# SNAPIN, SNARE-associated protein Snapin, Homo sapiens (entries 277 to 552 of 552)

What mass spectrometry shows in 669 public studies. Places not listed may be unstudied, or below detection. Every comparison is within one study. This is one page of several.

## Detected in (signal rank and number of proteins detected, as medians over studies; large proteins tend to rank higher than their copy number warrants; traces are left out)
Caco-2 cells (Homo sapiens with Severe acute respiratory syndrome coronavirus 2) | no. 2900 of 4900 (1 study)
breast | no. 3500 of 7300 (1 study)
MRC-5 cells (Homo sapiens with Simian adenovirus Y25 with Severe acute respiratory syndrome coronavirus 2) | no. 3200 of 5900 (1 study)
A549 cells (Homo sapiens with Influenza B virus) | no. 3000 of 5300 (1 study)
KG-1 cells | no. 3200 of 6000 (1 study)
Caco-2 cells | no. 2900 of 4700 (2 studies, 2800 to 2900)
perirhinal cortex | no. 2900 of 4900 (1 study)
AML cells | no. 3200 of 5800 (4 studies, 2700 to 3600)
skull | no. 2700 of 4200 (2 studies, 1900 to 3500)
temporal lobe | no. 2600 of 3800 (1 study)
tonsil | no. 2900 of 5000 (1 study)
RKO cells | no. 3500 of 7000 (5 studies, 1600 to 4300)
bronchial epithelial cells | no. 3100 of 5500 (1 study)
RS4;11 cells | no. 3200 of 5800 (1 study)
peripheral blood AML blasts | no. 3100 of 5500 (1 study)
pancreatic neuroendocrine neoplasm | no. 3500 of 7000 (1 study)
temporal artery | no. 2700 of 4200 (1 study)
SK-MEL-2 cells | no. 3400 of 6600 (1 study)
BeWo b30 cells | no. 2700 of 4000 (1 study)
KM12C cells | no. 3500 of 6800 (1 study)
U937 cells | no. 3300 of 6100 (4 studies, 2500 to 4900)
bile duct | no. 2900 of 4600 (1 study)
MCF10A cells | no. 3600 of 7400 (3 studies, 3100 to 4000)
H4 cells | no. 3000 of 5100 (1 study)
Kasumi-1 cells | no. 2800 of 4500 (3 studies, 2300 to 3300)
ME-1 cells | no. 3200 of 5800 (1 study)
HCT116 cells | no. 3300 of 6000 (18 studies, middle half 3000 to 3900)
CD34+ bone marrow cells | no. 2700 of 4100 (1 study)
ChiPS4 cells | no. 2700 of 3900 (1 study)
HAP1 cells | no. 3600 of 7200 (7 studies, 2700 to 4900)
THP-1 macrophages (Homo sapiens with Vaccinia virus) | no. 3600 of 7200 (1 study)
U1 cells (Homo sapiens with Human immunodeficiency virus 1) | no. 3400 of 6400 (1 study)
iPSC-derived neuronal cells | no. 3800 of 7600 (1 study)
PC-3 cells | no. 3700 of 7500 (4 studies, 3500 to 4100)
COR-L24 cells | no. 4000 of 8500 (1 study)
hepatocytes | no. 3000 of 4800 (2 studies)
HK-2 cells | no. 2900 of 4600 (2 studies, 2600 to 3200)
acute myeloid leukemia cells | no. 2800 of 4300 (1 study)
OE33 cells | no. 3200 of 5500 (1 study)
HSMM-C3 cells | no. 2800 of 4100 (1 study)
A1847 cells | no. 2900 of 4400 (1 study)
RPMI-8226 cells | no. 3400 of 6200 (2 studies, 3300 to 3500)
HBEC3-KT cells | no. 2900 of 4600 (1 study)
colon mucosa | no. 3000 of 4900 (1 study)
MDA-MB-231 cells | no. 3500 of 6500 (10 studies, middle half 2700 to 3700)
EOL-1 cells | no. 3300 of 5900 (1 study)
IGROV1 cells | no. 3100 of 5200 (1 study)
kidney tubulointerstitium | no. 3600 of 6800 (1 study)
enteroids | no. 3500 of 6300 (1 study)
osteoblasts | no. 3700 of 7100 (1 study)
cerebral cortex | no. 3200 of 5500 (1 study)
HaCaT cells (Homo sapiens with Human alphaherpesvirus 1) | no. 3600 of 6600 (1 study)
SW480 cells | no. 3600 of 6700 (6 studies, 2800 to 4300)
induced pluripotent stem cells | no. 3900 of 7800 (10 studies, middle half 2700 to 4400)
NIH:OVCAR-3 cells | no. 3100 of 4900 (1 study)
WM239A cells | no. 3700 of 7200 (1 study)
KURAMOCHI cells | no. 3100 of 5100 (1 study)
esophagus | no. 3000 of 4600 (2 studies, 1900 to 4100)
KMS-34 cells | no. 3000 of 4700 (1 study)
lung | no. 4200 of 8800 (3 studies, 3500 to 4600)
BT-549 cells | no. 3700 of 7000 (1 study)
pancreas | no. 3500 of 6300 (2 studies, 3200 to 3800)
glioma stem cells | no. 4100 of 8500 (2 studies, 3900 to 4300)
stem cell-derived cerebral organoids | no. 3300 of 5600 (1 study)
VL-17A cells | no. 3500 of 6100 (1 study)
ARPE-19 cells | no. 3600 of 6600 (2 studies, 3400 to 3900)
T2 cells | no. 3100 of 4700 (1 study)
exocrine pancreas parenchyma | no. 3400 of 5900 (1 study)
cultured cancer cells | no. 4100 of 8300 (1 study)
cerebral organoids | no. 3800 of 7200 (4 studies, 2400 to 4500)
germinal vesicle oocytes | no. 3500 of 6000 (1 study)
LPS141 cells | no. 3700 of 6600 (1 study)
GP2d cells | no. 3700 of 6700 (1 study)
dermal lymphatic endothelial cells | no. 3100 of 4600 (1 study)
T-ALL cells | no. 3900 of 7500 (1 study)
liver spheroids | no. 3500 of 5900 (1 study)
TEX cells | no. 3700 of 6800 (1 study)
BT-20 cells | no. 4100 of 8100 (1 study)
cancer cell lines | no. 3800 of 6900 (2 studies, 3000 to 4600)
SK-MEL-28 cells | no. 4800 of 11000 (1 study)
bone marrow mesenchymal stem cells | no. 3900 of 7100 (1 study)
bronchial epithelial cells (Homo sapiens with Severe acute respiratory syndrome coronavirus 2) | no. 3400 of 5400 (1 study)
MDA-MB-468 cells | no. 3800 of 6700 (3 studies, 2400 to 4800)
kidney tubular epithelial cells | no. 4400 of 9200 (1 study)
DAOY cells | no. 3900 of 7000 (1 study)
cardiac organoids | no. 3300 of 5000 (2 studies, 2200 to 4300)
mesangial cells | no. 3800 of 6800 (1 study)
CD34+ hematopoietic stem/progenitor cells | no. 3900 of 7000 (1 study)
GAMG cells | no. 3900 of 7000 (2 studies, 3400 to 4400)
induced neurons | no. 3800 of 6700 (4 studies, 2100 to 5100)
PNT1A cells | no. 3400 of 5300 (1 study)
HEL92.1.7 cells | no. 3600 of 5800 (1 study)
HUVEC-CS cells | no. 3600 of 5900 (1 study)
Ewing sarcoma cells | no. 4000 of 7300 (1 study)
cholangiocytes | no. 4100 of 7500 (1 study)
N/TERT-1 keratinocytes | no. 3900 of 6900 (1 study)
NB4 cells | no. 3600 of 6000 (1 study)
N/TERT keratinocytes | no. 3200 of 4700 (1 study)
trophectoderm-like cells | no. 4400 of 8600 (1 study)
OCI-Ly1 cells | no. 4200 of 7900 (1 study)
sperm | no. 3400 of 5000 (1 study)
KM12SM cells | no. 3900 of 6700 (1 study)
LS180 cells | no. 5000 of 11000 (1 study)
SW620 cells | no. 4100 of 7300 (2 studies, 2700 to 5400)
HFFF2 cells | no. 3900 of 6700 (1 study)
prefrontal cortex | no. 4400 of 8500 (1 study)
osteosarcoma cells | no. 4100 of 7100 (1 study)
A431 cells | no. 3800 of 6200 (4 studies, 1300 to 5500)
skin tumor | no. 3900 of 6500 (1 study)
pancreatic stroma | no. 3500 of 5300 (1 study)
liver | no. 3600 of 5400 (4 studies, 2900 to 5400)
colon organoids | no. 4200 of 7500 (1 study)
CD4+CCR6- T cells | no. 3500 of 5000 (1 study)
HFFF-TERT fibroblasts | no. 4100 of 6900 (2 studies, 3700 to 4500)
giant cell tumor of bone cells | no. 4200 of 7000 (1 study)
iPSC-derived myoblasts | no. 3800 of 5700 (1 study)
HFFF-TERT fibroblasts (Homo sapiens with Vaccinia virus) | no. 4100 of 6900 (2 studies, 3700 to 4600)
tumor | no. 3900 of 6200 (1 study)
iPSC-derived neurons | no. 4300 of 7400 (2 studies, 3200 to 5300)
right atrium | no. 3600 of 5200 (1 study)
EGI-1 cells | no. 3800 of 5800 (1 study)
heart left ventricle | no. 3700 of 5500 (1 study)
SW1463 cells | no. 4700 of 8600 (1 study)
induced hepatocytes | no. 3900 of 5900 (1 study)
1321N1 cells | no. 5300 of 11000 (1 study)
NALM-6 cells | no. 4600 of 8100 (1 study)
MIA PaCa-2 cells | no. 4100 of 6500 (4 studies, 3500 to 5500)
TT cells | no. 4600 of 8100 (1 study)
SK-N-BE(2) cells (Homo sapiens with Human alphaherpesvirus 3) | no. 3800 of 5600 (1 study)
gastric cancer cell lines | no. 4500 of 7500 (1 study)
HEL cells | no. 3800 of 5500 (1 study)
AsPC-1 cells | no. 4200 of 6700 (1 study)
iPSC-derived retinal pigment epithelium | no. 4500 of 7600 (1 study)
fibroblasts (Homo sapiens with human cytomegalovirus) | no. 4200 of 6600 (1 study)
colon | no. 4000 of 5800 (2 studies, 3300 to 4700)
testis | no. 4000 of 5700 (1 study)
MelJuSo cells | no. 4300 of 6700 (1 study)
blastocyst | no. 4000 of 5800 (1 study)
liver metastasis | no. 4500 of 7000 (1 study)
EBC-1 cells | no. 4500 of 7100 (1 study)
embryoid bodies | no. 5200 of 9500 (1 study)
iPSC-derived cardiac cells | no. 4400 of 6800 (1 study)
HFFF-TERT fibroblasts (Homo sapiens with Human betaherpesvirus 5) | no. 4800 of 7800 (1 study)
iPSC-derived neural cells | no. 4900 of 8300 (1 study)
D283 Med cells | no. 5400 of 9600 (1 study)
OECM-1 cells | no. 4600 of 6700 (1 study)
NCI-H929 cells | no. 5200 of 8500 (1 study)
head and neck squamous cell carcinoma tumor | no. 5400 of 9200 (1 study)
HT-1080 cells | no. 5100 of 8200 (3 studies, 2600 to 5400)
prostate cancer organoids | no. 4800 of 7100 (1 study)
HFFF2 cells (Homo sapiens with Human betaherpesvirus 5) | no. 4700 of 6800 (1 study)
SK-MEL-147 cells | no. 5100 of 8000 (1 study)
foreskin fibroblasts | no. 5000 of 7200 (1 study)
KYSE-270 cells | no. 5300 of 8300 (1 study)
Merkel cell carcinoma xenograft tumor (Homo sapiens with Mus musculus) | no. 6000 of 11000 (1 study)
JJN-3 cells | no. 5400 of 8400 (1 study)
LS1034 cells | no. 5200 of 7900 (1 study)
RC-K8 cells | no. 5300 of 7800 (1 study)
valve interstitial cells | no. 5300 of 7600 (1 study)
Flp-In T-REx 293 cells | no. 5600 of 8300 (1 study)

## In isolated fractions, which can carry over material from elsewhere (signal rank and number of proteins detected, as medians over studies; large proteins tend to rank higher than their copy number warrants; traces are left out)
HEK293T cells, lysosomes | no. 280 of 2700 (1 study)
NGP cells, plasma membrane | no. 780 of 5500 (1 study)
A549 cells, late endosomes (Homo sapiens with Influenza A virus) | no. 970 of 7200 (1 study)
NBL-S cells, plasma membrane | no. 820 of 4800 (1 study)
neuroblastoma xenograft, plasma membrane | no. 970 of 4400 (1 study)
IMR-5 cells, plasma membrane | no. 1000 of 4500 (1 study)
SH-SY5Y cells, plasma membrane | no. 1000 of 4600 (1 study)
SK-N-BE(2)-C cells, plasma membrane | no. 1100 of 4900 (1 study)
NLF cells, plasma membrane | no. 990 of 4300 (1 study)
K562 cells, lysosomes | no. 980 of 3700 (1 study)

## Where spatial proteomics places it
cytosol, including cytoskeleton | HCC827 cells
lysosome | HEK293 cells
endoplasmic reticulum | A549 cells

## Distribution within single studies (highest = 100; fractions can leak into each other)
haematopoietic and lymphoid cancer cell lines 100, large intestine cancer cell lines 61, prostate cancer cell lines 60, biliary tract cancer cell lines 58, down to thyroid cancer cells 18
T47D cells 100, MCF7 cells 88, HCC1419 cells 85, CAL-51 cells 85, down to HCC1143 cells 56
Mono-Mac-6 cells 100, PL-21 cells 90, MM6 cells 90, OCI-AML2 cells 89, down to NB4 cells 46
COR-L24 cells 100, TT cells 61, KYSE-270 cells 32, SU.86.86 cells 21
HLE cells 100, PH5CH hepatocytes 98, Hep3B cells 97, PLC/PRF/5 cells 92, down to HuH-1 cells 42
HLE cells 100, PH5CH cells 98, Hep3B cells 97, PLC/PRF/5 cells 92, down to PH5CM-LTb1 cells 40
fractions of neural stem cells: cytosol 100, whole 87, nucleus 30

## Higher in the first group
vemurafenib (24 h) vs untreated — human A375 melanoma cells — 1.5× (n=3)
bleomycin (60 ug/mL, 72 h) vs DMSO control — human A549 lung adenocarcinoma cells — 1.8× (n=5)
3D culture vs 2D adherent culture, control shGFP cells — human A673 Ewing sarcoma cells — 1.4× (n=3)
osteogenic induction for 14 days vs growth medium (day 0), control shRNA cells — human ASC/TERT1 adipose-derived mesenchymal stem cells carrying a control shRNA vector — 1.7× (n=3)
day 120 vs day 0 of differentiation — human cerebral organoids derived from stem cells — 1.4× (n=4)
FBL knockdown vs scrambled control, 96 h — cultured human cells — 1.5× (n=3)
conversion into adipocyte-like cells vs non-converted fibroblasts — normal human dermal fibroblasts cultured in vitro — 2.4× (n=6)
IFNγ vs untreated, in TAP2 knockout cells — human HAP1 TAP2 knockout cells — 1.7× (n=3)
CSC-enriched spheroids in serum-free 3D culture vs adherent parental cells in serum-containing medium — human HCT116 colorectal cancer cells — 4.5× (n=3)
MRPS27 knockout vs wild type — human HEK293 cells — 1.9× (n=4)
day 7 vs day 0 of differentiation — human imBMEP-A immortalized bone marrow erythroid progenitor cells — 2× (n=8)
Inflachromene (5 days) vs untreated — proliferative early-passage human IMR90 lung fibroblasts — 1.6× (n=3)
day 2 vs day 0 of neuronal differentiation — H9 human embryonic stem cells differentiating into induced neurons by NGN2 induction — 1.6× (n=2)
day 4 vs day 0 of neuronal differentiation — H9 human embryonic stem cells differentiating into induced neurons by NGN2 induction — 2× (n=2)
day 6 vs day 0 of neuronal differentiation — H9 human embryonic stem cells differentiating into induced neurons by NGN2 induction — 2.1× (n=2)
day 8 vs day 0 of neuronal differentiation — H9 human embryonic stem cells differentiating into induced neurons by NGN2 induction — 2.4× (n=2); this study has 2 more such comparisons
day 14 of neuronal induction vs undifferentiated iPSCs — human iPSC-derived cells carrying doxycycline-inducible NGN2, cultured feeder-free — 1.7× (n=3)
day 17 of differentiation vs day 0 — human induced pluripotent stem cells differentiated into keratinocytes in culture — 1.6× (n=5)
day 3 of neuronal differentiation vs undifferentiated iPSCs — human KOLF2.1J iPSCs differentiated into neurons in culture — 3× (n=5)
day 7 of neuronal differentiation vs undifferentiated iPSCs — human KOLF2.1J iPSCs differentiated into neurons in culture — 3× (n=5)
day 10 of neuronal differentiation vs undifferentiated iPSCs — human KOLF2.1J iPSCs differentiated into neurons in culture — 2.8× (n=5)
day 14 of neuronal differentiation vs undifferentiated iPSCs — human KOLF2.1J iPSCs differentiated into neurons in culture — 2.5× (n=5); this study has 2 more such comparisons
day 13 of differentiation vs day 0 iPSCs — human Ff-I01 iPSCs differentiated into hepatocyte-like cells in 2D culture — 1.4× (n=3)
day 17 of differentiation vs day 0 iPSCs — human Ff-I01 iPSCs differentiated into hepatocyte-like cells in 2D culture — 1.9× (n=2)
day 21 of differentiation vs day 0 iPSCs — human Ff-I01 iPSCs differentiated into hepatocyte-like cells in 2D culture — 1.7× (n=3)
formalin-fixed paraffin-embedded vs fresh frozen preservation — WHO grade I meningioma tumour tissue from patients — 4.3× (n=8)
IGF1 supplementation vs none, day 9 of differentiation — primary human myotubes differentiated in culture from skeletal muscle myoblasts in serum-free medium — 2.5× (n=4)
IGF1 supplementation vs none, day 10 of differentiation — primary human myotubes differentiated in culture from skeletal muscle myoblasts in serum-free medium — 4.2× (n=4)
day 10 vs day 1 of differentiation, with IGF1 — primary human myotubes differentiated in culture from skeletal muscle myoblasts in serum-free medium — 2.4× (n=4)
differentiated vs undifferentiated, wild type — human SH-SY5Y neuroblastoma cells — 2× (n=3)

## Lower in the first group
PRDX6 knockdown vs control siRNA — human A549 lung carcinoma cells — 1.7× (n=3)
SARS-CoV-2 infection (24 h) vs mock — human A549-ACE2 cells — 1.9× (n=4)
EBV infection (4 days) vs uninfected — primary B cells isolated from human peripheral blood and cultured — 2.9× (n=3)
EBV infection (7 days) vs uninfected — primary B cells isolated from human peripheral blood and cultured — 4.2× (n=3)
EBV infection (14 days) vs uninfected — primary B cells isolated from human peripheral blood and cultured — 3.1× (n=3)
EBV infection (28 days) vs uninfected — primary B cells isolated from human peripheral blood and cultured — 2.8× (n=3)
3D culture vs 2D culture — human C3A hepatocellular carcinoma cells — 2× (n=3)
doxycycline-induced EWSR1-ERG knockdown vs untreated — human CHLA-25 Ewing sarcoma cells with doxycycline-inducible EWSR1-ERG shRNA — 1.5× (n=3)
NDUFS6 knockout vs wild type — human HEK293T cells — 2.2× (n=3)
ATP5PD knockout vs wild type — human HEK293T cells — 1.7× (n=3)
LYSET knockout vs wild type — lysosomes purified from human HEK293T cells — 2.9× (n=3)
Torin2 (24 h) vs DMSO — human HMC3 microglial cells — 1.7× (n=3)
iPSC 201B7 vs parental dermal fibroblasts — human induced pluripotent stem cells 201B7 vs human dermal fibroblasts HDF1388 in culture — 2.6× (n=3)
basal-out suspension culture vs Matrigel culture, both in differentiation medium for 6 days — human jejunal enteroids derived from adult stem cells — 1.5× (n=4)
ATP6V1E1 knockdown vs non-targeting control — lysosomes isolated by Lyso-IP from human K562 CRISPRi cells (total lysosomal extract) — 1.8× (n=3)
LIN28A overexpression vs empty vector — human K562 cells stably transduced with a lentiviral vector — 1.4× (n=3)
classical Hodgkin lymphoma cells vs germinal centre B cells — laser-microdissected cells from FFPE lymph node tissue of a patient with composite lymphoma — 2× (n=4, technical repeats)
classical Hodgkin lymphoma cells vs small lymphocytic lymphoma cells — laser-microdissected cells from FFPE lymph node tissue of a patient with composite lymphoma — 2.3× (n=4, technical repeats)
co-culture with neural progenitor cells vs spheroids alone — human MCF-7 breast cancer cells FACS-sorted from 3D spheroids — 2.3× (n=4)
tamoxifen-resistant (TAMR) vs parental, both serum-starved and unstimulated — human MCF7 breast cancer cells — 1.6× (n=3)
WEHI-092 (6 h) vs DMSO — human MDA-MB-231 breast cancer cells — 1.8× (n=5)
day 18 vs day 0 of neuronal induction, 3D culture — human ReNcell neural stem cells differentiated into neurons — 1.3× (n=2)
VZV infection (30 h) vs uninfected — human SK-N-BE2 neuroblastoma cells — 1.5× (n=4)
H2O2 (20 min) vs untreated — chromatin fraction of human U2OS cells — 1.8× (n=4)
H2O2 (60 min) vs untreated — chromatin fraction of human U2OS cells — quantified only in untreated (n=4)

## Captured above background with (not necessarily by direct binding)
V5-BORCS8 pull-down vs V5-EGFP pull-down, both without IFNα — anti-V5 pull-downs from human A549 cells expressing doxycycline-induced V5-tagged proteins — quantified only in BORCS8 mock (n=2)
CLN3-HA pull-down in complete medium vs control pull-down — anti-HA immunoprecipitates from human ARPE19 cells with doxycycline-inducible CLN3-HA — quantified only in CLN3 basal (n=3)
CLN3-HA pull-down under starvation vs control pull-down — anti-HA immunoprecipitates from human ARPE19 cells with doxycycline-inducible CLN3-HA — quantified only in CLN3 starved (n=3)
IL-12alpha co-IP vs empty vector, both UV-irradiated — co-immunoprecipitates from transfected human cells — 2.9× (n=3)
IL-23alpha co-IP vs empty vector, both UV-irradiated — co-immunoprecipitates from transfected human cells — 2.4× (n=3)
Sid bait pull-down vs resin without bait, untreated cells — Sid-bait resin pull-downs from human cultured cells — quantified only in untreated, Sid (n=3)
Sid bait pull-down vs resin without bait, monensin-treated cells — Sid-bait resin pull-downs from human cultured cells — quantified only in monensin, Sid (n=3)
PTBP1 decoy oligonucleotide pull-down vs scrambled oligonucleotide pull-down — biotinylated RNA oligonucleotide pull-downs from nuclear extract of human HEK293 cells — 2.3× (n=3)
SH-SZT2 pull-down (starved) vs SH-GFP pull-down — anti-Strep pull-downs from human HEK293 Flp-In T-REx cells inducibly expressing SH-tagged bait — quantified only in SZT2 starved (n=6)
TurboID-TMEM192 vs cytosolic TurboID-NES, both after starvation and replenishment — streptavidin pull-downs of biotinylated proteins from human Flp-In T-REx 293 cells expressing TurboID fusions — quantified only in TMEM192 replenished (n=3)
GlcNAz labeling vs no GlcNAz — GlcNAz click-chemistry pull-downs from human HEK293T cells — 11× (n=3)
FLAG-GABARAPL1 pull-down vs control — anti-FLAG pull-downs from human HEK293T cells — quantified only in GABARAPL1 WT (n=2)
TMEM192-3xHA vs TMEM192-2xFLAG IP, in parental cells — lysosome immunoprecipitations from human 293T cells expressing tagged TMEM192 — quantified only in PAR HA LysoIP (n=4)
TMEM192-3xHA vs TMEM192-2xFLAG IP, in TECPR2 mutant cells — lysosome immunoprecipitations from human 293T cells expressing tagged TMEM192 — quantified only in MUT HA LysoIP (n=4)
PSMA4-BirA* pull-down vs BirA* alone — streptavidin pull-downs from human HEK293T (Flp-In T-REx 293) cells with tetracycline-induced expression of the biotin ligase BirA*, grown with biotin — 2.5× (n=4)
PSMC2-BirA* pull-down vs BirA* alone — streptavidin pull-downs from human HEK293T (Flp-In T-REx 293) cells with tetracycline-induced expression of the biotin ligase BirA*, grown with biotin — 6.6× (n=4)
lysosomal APEX2 (LAMP1) vs cytosolic APEX2 (NES) — streptavidin pull-downs of APEX2-biotinylated proteins from human HEK293T cells — 3× (n=3)
late endosome/lysosome APEX2 (LAMTOR1) vs cytosolic APEX2 (NES) — streptavidin pull-downs of APEX2-biotinylated proteins from human HEK293T cells — 2.6× (n=3)
ARID1A antibody pull-down vs IgG control — anti-ARID1A co-immunoprecipitations from human UROtsa urothelial cells — 6.7× (n=3)

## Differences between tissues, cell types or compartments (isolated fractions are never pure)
late vs early endosomes, infected without amphotericin B — Homo sapiens A549 cells — 4.2× higher (n=3)
immune-enriched vs tumor-enriched cellular neighborhood — archival FFPE triple-negative breast cancer tissue, laser-microdissected cellular neighborhoods — 1.6× higher (n=4)
nucleus vs cytosol, resting cells — Homo sapiens CD4+ T cells — 2.4× lower (n=3)
membrane/organelle fraction vs cytosol, resting cells — Homo sapiens CD4+ T cells — 1.4× lower (n=3)
foreskin fibroblasts vs H9 embryonic stem cells — Homo sapiens — 1.5× higher (n=3)
foreskin fibroblasts vs HS980 embryonic stem cells — Homo sapiens — 1.3× higher (n=3)
HepG2 cells vs PH5CH hepatocytes — Homo sapiens — 1.7× lower (n=3)
Huh-7 Lunet hepatoma cells vs HEK293 cells — Homo sapiens — 1.6× lower (n=4)
hiPS cells vs HEK293 cells, both carrying inducible KRAB-dCas9 — Homo sapiens — 2.2× lower (n=3)
nucleus vs whole cell input — human neural stem cells — 2.8× lower (n=4)
nucleus vs cytosol — human neural stem cells — 3.4× lower (n=4)
RKO cells vs iPSCs — Homo sapiens — 2.2× higher (n=3)

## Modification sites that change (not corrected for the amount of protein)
S10 phosphorylation (O95295): SCF (30 min) vs untreated — human skin-derived mast cells cultured from skin — 2.3× lower (n=3)
S10 phosphorylation (O95295): SCF (30 min) vs untreated — human skin-derived mast cells cultured from foreskin tissue — 2.3× lower (n=3)
S133 phosphorylation (O95295): DYRK1B-SFB overexpression (doxycycline, 36 h) vs DYRK1B control line — human RPE1 epithelial cells — 1.7× lower (n=2)
S133 phosphorylation (O95295): DYRK1A(WT)-SFB overexpression vs parental — human RPE-1 retinal pigment epithelial cells — 1.3× lower (n=4)
S133 phosphorylation (O95295): kinase-dead DYRK1A(K188R)-SFB vs wild-type DYRK1A-SFB overexpression — human RPE-1 retinal pigment epithelial cells — 1.4× higher (n=4)
S133 phosphorylation (O95295): differentiated adipocytes (solvent) vs preadipocytes — differentiated human SGBS adipocytes at day 12 vs human SGBS preadipocytes — quantified only in preadipocytes (n=4)
T14 phosphorylation (O95295): Salmonella infection (30 min) vs uninfected — human HCT116 cells — 2.4× higher (n=3)
T14 phosphorylation (O95295): Salmonella infection (2 h) vs uninfected — human HCT116 cells — 1.8× higher (n=3)
T14 phosphorylation (O95295): LB-100 (4 µM, 12 h) vs untreated — human SW-480 colorectal adenocarcinoma cells — 2× higher (n=4)
Y129 phosphorylation (O95295): okadaic acid vs untreated — human retinal pigment epithelial cells — 1.6× higher (n=3)